Pseudomonas putida PP_3611 Uncharacterized protein [Q88GV6]

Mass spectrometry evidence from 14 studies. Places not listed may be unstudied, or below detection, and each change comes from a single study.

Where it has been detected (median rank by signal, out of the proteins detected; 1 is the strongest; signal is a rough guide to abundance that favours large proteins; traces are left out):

• cultured cells | no. 500 of 2000 (14 studies, middle half 330 to 530)

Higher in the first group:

• fleQ deletion vs parent strain — engineered Pseudomonas putida KT2440 strain 2162 cells — 1.5× (n=4)
• 24 h vs 8 h in deepwell plates — Pseudomonas putida KT2440 engineered strain 2595 — 2.2× (n=3)
• 48 h vs 8 h in deepwell plates — Pseudomonas putida KT2440 engineered strain 2595 — 2.1× (n=3)
• 24 h vs 8 h in tubes — Pseudomonas putida KT2440 engineered strain 2595 — 2× (n=3)
• 48 h vs 8 h in tubes — Pseudomonas putida KT2440 engineered strain 2595 — 2.1× (n=3)
• CRISPRi PP_0813+PP_0814+PP_0815 vs control strain — Pseudomonas putida KT2440 CRISPRi strains engineered for isoprenol production — 1.8× (n=3)

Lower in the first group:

• gacA deletion vs parent strain — engineered Pseudomonas putida KT2440 strain 2162 cells — 1.7× (n=4)
• L-malate added to D-alanine vs D-alanine alone — engineered Pseudomonas putida KT2440 strain grown in M9 minimal medium — 3.8× (n=3)
• isoprenol vs no isoprenol — Pseudomonas putida KT2440 strain HGL0500 cultured in M9 glucose medium — quantified only in 0500 no isoprenol (n=3)
• isoprenol vs no isoprenol — Pseudomonas putida KT2440 strain HGL0640 cultured in M9 glucose medium — quantified only in 0640 no isoprenol (n=3)
• glucose with acetate vs glucose alone — Pseudomonas putida KT2440 wild-type strain cultures — 13× (n=3)
• CRISPRi PP_0368+PP_0751+PP_4189 vs control strain — Pseudomonas putida KT2440 CRISPRi strains engineered for isoprenol production — 1.6× (n=3)
• CRISPRi PP_0368+PP_0812+PP_4189 vs control strain — Pseudomonas putida KT2440 CRISPRi strains engineered for isoprenol production — 1.5× (n=3)
• CRISPRi PP_0751+PP_2136 vs control strain — Pseudomonas putida KT2440 CRISPRi strains engineered for isoprenol production — 1.9× (n=3)
• CRISPRi PP_0812+PP_2136 vs control strain — Pseudomonas putida KT2440 CRISPRi strains engineered for isoprenol production — 1.8× (n=3)
• acetate-evolved clone vs parental strain, both grown in 100 mM acetate — genome-reduced Pseudomonas putida KT2440 SEM1.4 cells grown on acetate minimal medium — quantified only in Parental (n=4)
• gacA E197K and fabB L77P double mutant vs parental strain, both grown in 100 mM acetate — genome-reduced Pseudomonas putida KT2440 SEM1.4 cells grown on acetate minimal medium — 6× (n=4)

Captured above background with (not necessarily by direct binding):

• PQQ2 probe vs native PQQ — Pseudomonas putida KT2440 cells labeled in situ and enriched on streptavidin — 9.6× (n=4)
• PQQ4 probe vs native PQQ — Pseudomonas putida KT2440 cells labeled in situ and enriched on streptavidin — 3.7× (n=4)